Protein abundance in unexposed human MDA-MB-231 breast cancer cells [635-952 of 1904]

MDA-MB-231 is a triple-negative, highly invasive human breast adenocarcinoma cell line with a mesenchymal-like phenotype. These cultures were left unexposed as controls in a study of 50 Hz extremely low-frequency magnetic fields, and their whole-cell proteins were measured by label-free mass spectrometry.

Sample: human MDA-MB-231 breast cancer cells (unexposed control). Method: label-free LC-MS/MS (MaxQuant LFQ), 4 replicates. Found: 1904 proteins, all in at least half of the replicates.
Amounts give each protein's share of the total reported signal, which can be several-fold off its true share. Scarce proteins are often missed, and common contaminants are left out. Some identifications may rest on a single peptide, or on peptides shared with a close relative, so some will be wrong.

S100A10 (Protein S100-A10): 0.021%; TJP2 (Tight junction protein 2): 0.021%; KNS2 (Kinesin light chain 1): 0.021%; S100A13 (Protein S100-A13): 0.021%; RPS20 (Small ribosomal subunit protein uS10): 0.021%; VDAC1 (Non-selective voltage-gated ion channel VDAC1): 0.021%; PAFAH1B1 (Platelet-activating factor acetylhydrolase IB subunit beta): 0.021%; SRM (Spermidine synthase): 0.021%; CANX (Calnexin): 0.021%; ALYREF (THO complex subunit 4): 0.021%; BANF1 (Barrier-to-autointegration factor): 0.021%, seen in 3 of 4; CD2AP (CD2-associated protein): 0.021%; HNRNPR (Heterogeneous nuclear ribonucleoprotein R): 0.02%; FEN1 (Flap endonuclease 1): 0.02%; DNM1L (Dynamin-1-like protein): 0.02%; EPS8L2 (Epidermal growth factor receptor kinase substrate 8-like protein 2): 0.02%; NSFL1C (NSFL1 cofactor p47): 0.02%; TUFM (Elongation factor Tu, mitochondrial): 0.02%; CUL4B (Cullin-4B): 0.02%; RPS27 (Small ribosomal subunit protein eS27): 0.02%; DNAJB1 (DnaJ homolog subfamily B member 1): 0.02%; MCM3 (DNA replication licensing factor MCM3): 0.02%; LGALS3BP (Galectin-3-binding protein): 0.02%; MACROH2A1 (Core histone macro-H2A.1): 0.02%; LRRFIP1 (Leucine-rich repeat flightless-interacting protein 1): 0.02%; MAPK1 (Mitogen-activated protein kinase 1): 0.02%; TCOF1 (Treacle protein): 0.02%.
RPL36A/RPL36AL (Large ribosomal subunit protein eL42): 0.02%; LIMA1 (LIM domain and actin-binding protein 1): 0.02%; USO1 (General vesicular transport factor p115): 0.019%; DDAH2 (Putative hydrolase DDAH2): 0.019%; LRPPRC (Leucine-rich PPR motif-containing protein, mitochondrial): 0.019%; NARS1 (Asparagine--tRNA ligase, cytoplasmic): 0.019%; DSP (Desmoplakin): 0.019%; CYFIP1/CYFIP2 (Cytoplasmic FMR1-interacting protein 1): 0.019%; PRPF8 (Pre-mRNA-processing-splicing factor 8): 0.019%; ENO2 (Gamma-enolase): 0.019%; CALB2 (Calretinin): 0.019%; ALDH7A1 (Alpha-aminoadipic semialdehyde dehydrogenase): 0.019%; PAFAH1B2 (Platelet-activating factor acetylhydrolase IB subunit alpha2): 0.019%; SOD1 (Superoxide dismutase [Cu-Zn]): 0.019%; SAE1 (SUMO-activating enzyme subunit 1): 0.019%; PCMT1 (Protein-L-isoaspartate(D-aspartate) O-methyltransferase): 0.019%; HMGB2 (High mobility group protein B2): 0.019%; CLTB (Clathrin light chain B): 0.019%; TUBB6 (Tubulin beta-6 chain): 0.019%; PGM2 (Phosphopentomutase): 0.019%; PPP5C (Serine/threonine-protein phosphatase 5): 0.019%; SRPK1 (SRSF protein kinase 1): 0.019%; SARNP (SAP domain-containing ribonucleoprotein): 0.018%; DYNC1LI1 (Cytoplasmic dynein 1 light intermediate chain 1): 0.018%; NUTF2 (Nuclear transport factor 2): 0.018%; CPNE3 (Copine-3): 0.018%; YTHDF2 (YTH domain-containing family protein 2): 0.018%.
EEF1E1 (Eukaryotic translation elongation factor 1 epsilon-1): 0.018%; NDRG1 (Protein NDRG1): 0.018%; BAG6 (Large proline-rich protein BAG6): 0.018%; MARS1 (Methionine--tRNA ligase, cytoplasmic): 0.018%; TOMM34 (Mitochondrial import receptor subunit TOM34): 0.018%; ABCE1 (ATP-binding cassette sub-family E member 1): 0.018%; NCAPD2 (Condensin complex subunit 1): 0.018%; SF3B1 (Splicing factor 3B subunit 1): 0.018%; PPM1G (Protein phosphatase 1G): 0.018%; SHMT2 (Serine hydroxymethyltransferase, mitochondrial): 0.018%; VDAC2 (Non-selective voltage-gated ion channel VDAC2): 0.018%; MAP2K1 (Dual specificity mitogen-activated protein kinase kinase 1): 0.018%; SAR1A/SAR1B (Small COPII coat GTPase SAR1A): 0.018%; NUDT21 (Cleavage and polyadenylation specificity factor subunit 5): 0.018%; API5 (Apoptosis inhibitor 5): 0.018%; DDX1 (ATP-dependent RNA helicase DDX1): 0.018%; ISG15 (Ubiquitin-like protein ISG15): 0.017%; NAA15 (N-alpha-acetyltransferase 15, NatA auxiliary subunit): 0.017%; PRKAR2A (cAMP-dependent protein kinase type II-alpha regulatory subunit): 0.017%; SRSF7 (Serine/arginine-rich splicing factor 7): 0.017%; UBR4 (E3 ubiquitin-protein ligase UBR4): 0.017%; GOT2 (Aspartate aminotransferase, mitochondrial): 0.017%; SMC3 (Structural maintenance of chromosomes protein 3): 0.017%; SNX12 (Sorting nexin-12): 0.017%; CUTA (Protein CutA): 0.017%; AP3B1 (AP-3 complex subunit beta-1): 0.017%; FAU (Ubiquitin-like FUBI-ribosomal protein eS30 fusion protein): 0.017%.
ADSS2 (Adenylosuccinate synthetase isozyme 2): 0.017%; CHMP4B (Charged multivesicular body protein 4b): 0.017%; EIF3D (Eukaryotic translation initiation factor 3 subunit D): 0.017%; RNPEP (Aminopeptidase B): 0.017%; DUT (Deoxyuridine 5'-triphosphate nucleotidohydrolase, mitochondrial): 0.017%; TFG (Protein TFG): 0.017%; FKBP1A (Peptidyl-prolyl cis-trans isomerase FKBP1A): 0.017%; SRI (Sorcin): 0.017%, seen in 3 of 4; COPS3 (COP9 signalosome complex subunit 3): 0.016%; IGF2BP3 (Insulin-like growth factor 2 mRNA-binding protein 3): 0.016%; USP9X/USP9Y (Ubiquitin carboxyl-terminal hydrolase 9X): 0.016%; BASP1 (Brain acid soluble protein 1): 0.016%; PSMD5 (26S proteasome non-ATPase regulatory subunit 5): 0.016%, seen in 3 of 4; IPO4 (Importin-4): 0.016%; DYNLL1 (Dynein light chain 1, cytoplasmic): 0.016%; ADRM1 (Proteasomal ubiquitin receptor ADRM1): 0.016%; DDX39A (ATP-dependent RNA helicase DDX39A): 0.016%; SUGT1 (Protein SGT1 homolog): 0.016%; RAB7A (Ras-related protein Rab-7a): 0.016%; SRP68 (Signal recognition particle subunit SRP68): 0.016%; CTBP1 (C-terminal-binding protein 1): 0.016%, seen in 2 of 4; VASP (Vasodilator-stimulated phosphoprotein): 0.016%; CDC5L (Cell division cycle 5-like protein): 0.016%; TXNL1 (Thioredoxin-like protein 1): 0.016%; PDLIM7 (PDZ and LIM domain protein 7): 0.016%; NSF (Vesicle-fusing ATPase): 0.016%; SKP1 (S-phase kinase-associated protein 1): 0.016%.
SEC23B (Protein transport protein Sec23B): 0.016%; SON (Protein SON): 0.016%; CMPK1 (UMP-CMP kinase): 0.016%; PRKAR1A (cAMP-dependent protein kinase type I-alpha regulatory subunit): 0.016%; SLC25A3 (Solute carrier family 25 member 3): 0.016%; UBAP2L (Ubiquitin-associated protein 2-like): 0.016%; CDV3 (Protein CDV3 homolog): 0.015%; MBNL1 (Muscleblind like splicing regulator 1): 0.015%; TXNDC17 (Thioredoxin domain-containing protein 17): 0.015%, seen in 3 of 4; CAV1 (Caveolin-1): 0.015%; DPY30 (Protein dpy-30 homolog): 0.015%; DNAJA2 (DnaJ homolog subfamily A member 2): 0.015%; ST13/ST13P4 (Hsc70-interacting protein): 0.015%; OAT (Ornithine aminotransferase, mitochondrial): 0.015%; IDI1 (Isopentenyl-diphosphate Delta-isomerase 1): 0.015%; TARDBP (TAR DNA-binding protein 43): 0.015%; SNU13 (NHP2-like protein 1): 0.015%; HLA-A (HLA class I histocompatibility antigen, A alpha chain): 0.015%, seen in 2 of 4; MSH2 (DNA mismatch repair protein Msh2): 0.015%; TES (Testin): 0.015%; NUDCD1 (NudC domain-containing protein 1): 0.015%; SMC4 (Structural maintenance of chromosomes protein 4): 0.015%; ACADVL (Very long-chain specific acyl-CoA dehydrogenase, mitochondrial): 0.015%; MYO6 (Unconventional myosin-VI): 0.015%; SEC24C (Protein transport protein Sec24C): 0.015%; PRMT5 (Protein arginine N-methyltransferase 5): 0.015%; SCRN1 (Secernin-1): 0.015%.
PFDN2 (Prefoldin subunit 2): 0.015%, seen in 3 of 4; PSPC1 (Paraspeckle component 1): 0.015%; CSTF2 (Cleavage stimulation factor subunit 2): 0.015%; BAG2 (BAG family molecular chaperone regulator 2): 0.014%; STAT3 (Signal transducer and activator of transcription 3): 0.014%; AP2M1 (AP-2 complex subunit mu): 0.014%; LARS1 (Leucine--tRNA ligase, cytoplasmic): 0.014%; SF3A1 (Splicing factor 3A subunit 1): 0.014%; HSD17B4 (Peroxisomal multifunctional enzyme type 2): 0.014%; ANP32A (Acidic leucine-rich nuclear phosphoprotein 32 family member A): 0.014%; HNRNPUL1 (Heterogeneous nuclear ribonucleoprotein U-like protein 1): 0.014%; UBXN1 (UBX domain-containing protein 1): 0.014%; SLC2A1 (Solute carrier family 2, facilitated glucose transporter member 1): 0.014%; PRPS2 (Ribose-phosphate pyrophosphokinase 2): 0.014%; RDX (Radixin): 0.014%; MCTS1 (Malignant T-cell-amplified sequence 1): 0.014%; FXR1 (RNA-binding protein FXR1): 0.014%; MACF1 (Microtubule-actin cross-linking factor 1, isoforms 1/2/3/4/5): 0.014%; EIF4G2 (Eukaryotic translation initiation factor 4 gamma 2): 0.014%; NUP155 (Nuclear pore complex protein Nup155): 0.014%; SH3GL1 (Endophilin-A2): 0.014%; RAB1B (Ras-related protein Rab-1B): 0.014%, seen in 3 of 4; ECPAS (Proteasome adapter and scaffold protein ECM29): 0.014%; CAPZA2 (F-actin-capping protein subunit alpha-2): 0.014%; RPS24 (Small ribosomal subunit protein eS24): 0.014%, seen in 2 of 4; RAC2 (Ras-related C3 botulinum toxin substrate 2): 0.014%; PTGR1 (Prostaglandin reductase 1): 0.014%.
SWAP70 (Switch-associated protein 70): 0.014%; FLII (Protein flightless-1 homolog): 0.014%; CAVIN2 (Caveolae-associated protein 2): 0.014%; CSTB (Cystatin-B): 0.014%, seen in 2 of 4; XRN2 (5'-3' exoribonuclease 2): 0.014%; PSMD9 (26S proteasome non-ATPase regulatory subunit 9): 0.014%; RHOC (Rho-related GTP-binding protein RhoC): 0.014%; OTUB1 (Ubiquitin thioesterase OTUB1): 0.014%; BLMH (Bleomycin hydrolase): 0.014%; RHOA (Transforming protein RhoA): 0.014%; ADSL (Adenylosuccinate lyase): 0.014%; SH3KBP1 (SH3 domain-containing kinase-binding protein 1): 0.014%; PGM3 (Phosphoacetylglucosamine mutase): 0.014%; SNX1 (Sorting nexin-1): 0.014%; HNRNPH2 (Heterogeneous nuclear ribonucleoprotein H2): 0.014%, seen in 2 of 4; SRP9 (Signal recognition particle 9 kDa protein): 0.014%; CSNK2B (Casein kinase II subunit beta): 0.014%; PDXK (Pyridoxal kinase): 0.014%; IFIT3 (Interferon-induced protein with tetratricopeptide repeats 3): 0.014%; SBDS (Ribosome maturation protein SBDS): 0.014%; GMFB (Glia maturation factor beta): 0.014%; TSN (Translin): 0.013%; ADGRE5 (Adhesion G protein-coupled receptor E5): 0.013%; P4HA1 (Prolyl 4-hydroxylase subunit alpha-1): 0.013%; CAP2 (Adenylyl cyclase-associated protein 2): 0.013%; MAGED2 (Melanoma-associated antigen D2): 0.013%; BCAP31 (B-cell receptor-associated protein 31): 0.013%, seen in 2 of 4.
VAMP8 (Vesicle-associated membrane protein 8): 0.013%, seen in 2 of 4; NUP93 (Nuclear pore complex protein Nup93): 0.013%; SQSTM1 (Sequestosome-1): 0.013%; LRRC47 (Leucine-rich repeat-containing protein 47): 0.013%; HSPA4L (Heat shock 70 kDa protein 4L): 0.013%; CS (Citrate synthase, mitochondrial): 0.013%; RBM8A (RNA-binding protein 8A): 0.013%; VBP1 (Prefoldin subunit 3): 0.013%; RSL1D1 (Ribosomal L1 domain-containing protein 1): 0.013%; RAB6A (Ras-related protein Rab-6A): 0.013%; MAD2L1 (Mitotic spindle assembly checkpoint protein MAD2A): 0.013%, seen in 3 of 4; VPS29 (Vacuolar protein sorting-associated protein 29): 0.013%; G3BP2 (Ras GTPase-activating protein-binding protein 2): 0.013%; CTPS1 (CTP synthase 1): 0.013%; ARHGAP29 (Rho GTPase-activating protein 29): 0.013%; NMT1 (Glycylpeptide N-tetradecanoyltransferase 1): 0.013%; FKBP2 (Peptidyl-prolyl cis-trans isomerase FKBP2): 0.013%; SUMF2 (Inactive C-alpha-formylglycine-generating enzyme 2): 0.013%; EHD2 (EH domain-containing protein 2): 0.013%; SNRPD1 (Small nuclear ribonucleoprotein Sm D1): 0.013%; FBL (rRNA 2'-O-methyltransferase fibrillarin): 0.013%; PFDN1 (Prefoldin subunit 1): 0.013%; BPNT1 (3'(2'),5'-bisphosphate nucleotidase 1): 0.012%; HPCAL1/HPCA (Hippocalcin-like protein 1): 0.012%; CTSB (Cathepsin B): 0.012%; YAP1 (Transcriptional coactivator YAP1): 0.012%; FARSB (Phenylalanine--tRNA ligase beta subunit): 0.012%.
RFC2 (Replication factor C subunit 2): 0.012%; JPT2 (Jupiter microtubule associated homolog 2): 0.012%; UGGT1 (UDP-glucose:glycoprotein glucosyltransferase 1): 0.012%; AKR1C3/AKR1C1 (Aldo-keto reductase family 1 member C3): 0.012%; RHEB (GTP-binding protein Rheb): 0.012%; SRRM1 (Serine/arginine repetitive matrix protein 1): 0.012%; SDHA (Succinate dehydrogenase [ubiquinone] flavoprotein subunit, mitochondrial): 0.012%, seen in 3 of 4; PRPS1 (Ribose-phosphate pyrophosphokinase 1): 0.012%; DAP (Death-associated protein 1): 0.012%; NT5E (5'-nucleotidase): 0.012%; CAT (Catalase): 0.012%; NCAPH (Condensin complex subunit 2): 0.012%; MANF (Mesencephalic astrocyte-derived neurotrophic factor): 0.012%; INPPL1 (Phosphatidylinositol 3,4,5-trisphosphate 5-phosphatase 2): 0.012%, seen in 2 of 4; BCCIP (BRCA2 and CDKN1A-interacting protein): 0.012%; SLK (STE20-like serine/threonine-protein kinase): 0.012%, seen in 3 of 4; AK2 (Adenylate kinase 2, mitochondrial): 0.012%, seen in 3 of 4; PPP2R5D (Serine/threonine-protein phosphatase 2A 56 kDa regulatory subunit delta isoform): 0.012%; SDCBP (Syntenin-1): 0.012%; PTPN11 (Tyrosine-protein phosphatase non-receptor type 11): 0.012%; JPT1 (Jupiter microtubule associated homolog 1): 0.012%; HDAC2 (Histone deacetylase 2): 0.011%; DDX6 (Probable ATP-dependent RNA helicase DDX6): 0.011%; FABP5 (Fatty acid-binding protein 5): 0.011%; BLVRA (Biliverdin reductase A): 0.011%; MYH10 (Myosin-10): 0.011%; EDF1 (Endothelial differentiation-related factor 1): 0.011%.
AP1B1 (AP-1 complex subunit beta-1): 0.011%; CBR3 (Carbonyl reductase [NADPH] 3): 0.011%; ACTL6A (Actin-like protein 6A): 0.011%; DLD (Dihydrolipoyl dehydrogenase, mitochondrial): 0.011%; RTRAF (RNA transcription, translation and transport factor protein): 0.011%; GNAI2/GNAI1 (Guanine nucleotide-binding protein G(i) subunit alpha-2): 0.011%; H2AZ2/H2AZ1 (Histone H2A.V): 0.011%; ARHGDIB (Rho GDP-dissociation inhibitor 2): 0.011%, seen in 3 of 4; ASNS (Asparagine synthetase [glutamine-hydrolyzing]): 0.011%; SNRPA1 (U2 small nuclear ribonucleoprotein A'): 0.011%; SAFB (Scaffold attachment factor B1): 0.011%; RCC2 (Protein RCC2): 0.011%; TXLNA (Alpha-taxilin): 0.011%; TWF1 (Twinfilin-1): 0.011%; EFHD2 (EF-hand domain-containing protein D2): 0.011%; CCAR2 (Cell cycle and apoptosis regulator protein 2): 0.011%; FAM114A1 (Protein NOXP20): 0.011%; UROD (Uroporphyrinogen decarboxylase): 0.011%; DENR (Density-regulated protein): 0.011%; H2BC21/H2BC3/H2BC17/… (Histone H2B type 2-E): 0.011%, seen in 2 of 4; KARS1 (Lysine--tRNA ligase): 0.011%; LSM6 (U6 snRNA-associated Sm-like protein LSm6): 0.011%; RPL38 (Large ribosomal subunit protein eL38): 0.011%; DTYMK (Thymidylate kinase): 0.011%; NHERF1 (Na(+)/H(+) exchange regulatory cofactor NHE-RF1): 0.011%; RTN4 (Reticulon-4): 0.011%, seen in 2 of 4; CCAR1 (Cell division cycle and apoptosis regulator protein 1): 0.011%.
MAP1B (Microtubule-associated protein 1B): 0.011%; RAC1/RAC3 (Ras-related C3 botulinum toxin substrate 1): 0.011%, seen in 2 of 4; APEH (Acylamino-acid-releasing enzyme): 0.011%; DIAPH1 (Protein diaphanous homolog 1): 0.011%; DNAJC7 (DnaJ homolog subfamily C member 7): 0.011%; GIPC1 (PDZ domain-containing protein GIPC1): 0.011%; DDT/DDTL (D-dopachrome decarboxylase): 0.011%; SMC2 (Structural maintenance of chromosomes protein 2): 0.011%; IMMT (MICOS complex subunit MIC60): 0.011%; EIF3J (Eukaryotic translation initiation factor 3 subunit J): 0.011%, seen in 3 of 4; PSME3 (Proteasome activator complex subunit 3): 0.011%; EIF1/EIF1B (Eukaryotic translation initiation factor 1): 0.011%; BTF3L4 (Transcription factor BTF3 homolog 4): 0.011%, seen in 2 of 4; ITPA (Inosine triphosphate pyrophosphatase): 0.011%; PFKL (ATP-dependent 6-phosphofructokinase, liver type): 0.011%; NRDC (Nardilysin): 0.01%; PCYOX1 (Prenylcysteine oxidase 1): 0.01%; SCFD1 (Sec1 family domain-containing protein 1): 0.01%; CSNK2A1/CSNK2A3 (Casein kinase II subunit alpha): 0.01%; PFAS (Phosphoribosylformylglycinamidine synthase): 0.01%; ATXN2L (Ataxin-2-like protein): 0.01%; MCM6 (DNA replication licensing factor MCM6): 0.01%; CLIP1 (CAP-Gly domain-containing linker protein 1): 0.01%; UBQLN1 (Ubiquilin-1): 0.01%, seen in 2 of 4; CPSF6 (Cleavage and polyadenylation specificity factor subunit 6): 0.01%; TRIP10 (Cdc42-interacting protein 4): 0.01%, seen in 2 of 4; AP1G1 (AP-1 complex subunit gamma-1): 0.01%.
CKS1B (Cyclin-dependent kinases regulatory subunit 1): 0.01%; CSTF1 (Cleavage stimulation factor subunit 1): 0.01%; RBM25 (RNA-binding protein 25): 0.01%; ELOB (Elongin-B): 0.01%, seen in 2 of 4; IKBIP (Inhibitor of nuclear factor kappa-B kinase-interacting protein): 0.01%; ATP2A2 (Sarcoplasmic/endoplasmic reticulum calcium ATPase 2): 0.0099%, seen in 2 of 4; ATP6V1C1 (V-type proton ATPase subunit C 1): 0.0099%; STAT1 (Signal transducer and activator of transcription 1-alpha/beta): 0.0099%; TMEM263 (Transmembrane protein 263): 0.0099%, seen in 3 of 4; DBNL (Drebrin-like protein): 0.0098%, seen in 2 of 4; PARVA (Alpha-parvin): 0.0098%; SRSF9 (Serine/arginine-rich splicing factor 9): 0.0098%; GDI1 (Rab GDP dissociation inhibitor alpha): 0.0097%; LMO7 (LIM domain only protein 7): 0.0097%; MRPL12 (Large ribosomal subunit protein bL12m): 0.0097%; EHD4 (EH domain-containing protein 4): 0.0097%; UFD1 (Ubiquitin recognition factor in ER-associated degradation protein 1): 0.0096%; COPS2 (COP9 signalosome complex subunit 2): 0.0096%; PACSIN2 (Protein kinase C and casein kinase substrate in neurons protein 2): 0.0095%; RCC1 (Regulator of chromosome condensation): 0.0095%; PARG (Poly(ADP-ribose) glycohydrolase): 0.0095%, seen in 2 of 4.